Title: Saccharomyces cerevisiae Plasma membrane ATPase 2 (PMA2)

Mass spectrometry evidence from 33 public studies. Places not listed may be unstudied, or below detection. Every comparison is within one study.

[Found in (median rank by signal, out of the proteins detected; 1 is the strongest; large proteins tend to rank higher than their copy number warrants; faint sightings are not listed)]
* yeast bread (Triticum aestivum with Saccharomyces cerevisiae) — #450 of 1400 (1 study)
* cultured cells — #1000 of 3400 (22 studies, middle half 620 to 1400)
* colonies — #910 of 2500 (1 study)

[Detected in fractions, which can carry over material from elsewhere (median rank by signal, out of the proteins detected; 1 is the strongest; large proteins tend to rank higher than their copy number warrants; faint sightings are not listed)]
* cultured cells, nucleus — #16 of 3400 (1 study)

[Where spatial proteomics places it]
* plasma membrane — yeast cells

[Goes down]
* whi2 deletion vs wild type, in Saccharomyces cerevisiae P1 strain colonies grown 4 days on GMA medium: 2.6-fold (n=3)
* psr1 psr2 double deletion vs wild type, in Saccharomyces cerevisiae P1 strain colonies grown 4 days on GMA medium: 3.4-fold (n=3)
* two-compartment scale-down system with glucose gradients vs single well-mixed chemostat, in glucose-limited chemostat cultures of Saccharomyces cerevisiae CEN.PK113-7D: 4.6-fold (n=18)
* spe1 deletion vs wild type, both under 6 h nitrogen starvation, in Saccharomyces cerevisiae BY4741 yeast cells: 2.1-fold (n=4)
* pho81 deletion vs wild type, both under phosphate starvation, in Saccharomyces cerevisiae W303-derived yeast cells: 2.1-fold (n=3)
* atg13 pho81 double deletion vs wild type, both under phosphate starvation, in Saccharomyces cerevisiae W303-derived yeast cells: 2.1-fold (n=3)
* atg13 deletion vs wild type, both under nitrogen starvation, in Saccharomyces cerevisiae W303-derived yeast cells: quantified only in WT N-starved (n=3)
* atg13 pho81 double deletion vs wild type, both under nitrogen starvation, in Saccharomyces cerevisiae W303-derived yeast cells: quantified only in WT N-starved (n=3)
* Su9 presequence-Mge1 vs native Mge1, both under PSD1 overexpression stress, in whole-cell lysates of W303 yeast expressing V5-Pdr3: 2.1-fold (n=3)
* 37 °C vs 23 °C in wild type, in mitochondria isolated from Saccharomyces cerevisiae YPH499 cells: 1.9-fold (n=4)

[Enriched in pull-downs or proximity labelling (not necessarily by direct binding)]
* TurboID-HA-Emc6 streptavidin pull-down vs TurboID-HA-Sbh1 control, both with ABOLISH, in streptavidin pull-downs from Saccharomyces cerevisiae cells expressing TurboID-HA-tagged proteins with the ABOLISH auxin-inducible degron system for the endogenous biotin ligase, grown with biotin and auxin: 7.5-fold (n=3)

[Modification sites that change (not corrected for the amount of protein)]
* S940 phosphorylation (P19657): nitrogen starvation vs exponential growth, wild type, in Saccharomyces cerevisiae wild-type cells grown in synthetic dextrose complete medium: 1.6-fold lower (n=6)
* S940 and/or T941 phosphorylation (P19657): 8 days of starvation vs exponential growth, both untreated, in Saccharomyces cerevisiae cells grown in SD medium: 3.2-fold higher (n=3)
* S940 and/or T941 phosphorylation (P19657): heat shock vs exponential growth, both untreated, in Saccharomyces cerevisiae cells grown in SD medium: 1.9-fold higher (n=3)